TG 16:1_18:2_16:4

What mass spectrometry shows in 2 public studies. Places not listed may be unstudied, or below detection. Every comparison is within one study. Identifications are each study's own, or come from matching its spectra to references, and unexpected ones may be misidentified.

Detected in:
- kidney (Mus musculus) — 1 study
- testis (Mus musculus) — 1 study
- white adipose tissue (Mus musculus) — 1 study
- adipose tissue (Mus musculus) — 1 study